== Saccharomyces cerevisiae KIP2, Kinesin-like protein KIP2 ==

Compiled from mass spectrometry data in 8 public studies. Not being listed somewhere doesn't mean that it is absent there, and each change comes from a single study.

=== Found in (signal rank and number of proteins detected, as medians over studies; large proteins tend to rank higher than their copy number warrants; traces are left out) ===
• cultured cells  rank 2300 of 4500 (1 study)

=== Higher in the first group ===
• ubc4 deletion vs wild type [exponentially growing Saccharomyces cerevisiae W303 cells in YEPD medium at 25 °C]: 1.6x (n=3)

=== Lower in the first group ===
• 2 h glycerol at 37°C vs glucose, wild type [Saccharomyces cerevisiae BY4741 cells]: 1.7x (n=4)
• desiccated and rehydrated soluble fraction vs total lysate [clarified lysate of Saccharomyces cerevisiae BY4742 cells from log-phase culture]: 2.3x (n=3)

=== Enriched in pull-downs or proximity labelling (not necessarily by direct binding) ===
• HA-PUB1 WT pull-down vs background control pull-down [anti-HA pull-downs from Saccharomyces cerevisiae cell lysates]: 5.6x (n=5)

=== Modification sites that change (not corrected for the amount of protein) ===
• S125 phosphorylation (P28743): starvation vs exponential growth [Saccharomyces cerevisiae BY4741 cells]: quantified only in Exponential (n=2)
• S18 phosphorylation (P28743): nitrogen starvation vs exponential growth, wild type [Saccharomyces cerevisiae wild-type cells grown in synthetic dextrose complete medium]: 1.5x lower (n=6)
• S26 phosphorylation (P28743): nitrogen starvation vs exponential growth, wild type [Saccharomyces cerevisiae wild-type cells grown in synthetic dextrose complete medium]: 1.7x lower (n=6)
• S286 phosphorylation (P28743): rapamycin for 1 h vs untreated, in npr1 deletion cells [Saccharomyces cerevisiae cells grown in synthetic dextrose complete medium]: 13x lower (n=3)
• S286 phosphorylation (P28743): nitrogen starvation vs exponential growth, wild type [Saccharomyces cerevisiae wild-type cells grown in synthetic dextrose complete medium]: 2.5x higher (n=6)
• S34 phosphorylation (P28743): heat shock vs exponential growth, both untreated [Saccharomyces cerevisiae cells grown in SD medium]: 2.5x lower (n=3)
• S69 phosphorylation (P28743): heat shock vs exponential growth, both untreated [Saccharomyces cerevisiae cells grown in SD medium]: quantified only in exponential untreated (n=3)
• S697 phosphorylation (P28743): nitrogen starvation vs exponential growth, wild type [Saccharomyces cerevisiae wild-type cells grown in synthetic dextrose complete medium]: 2.5x lower (n=6)
• S72 phosphorylation (P28743): PKA inhibitor vs untreated, in exponential growth [Saccharomyces cerevisiae cells grown in SD medium]: 3.4x lower (n=3)
• S72 phosphorylation (P28743): heat shock vs exponential growth, both untreated [Saccharomyces cerevisiae cells grown in SD medium]: quantified only in exponential untreated (n=3)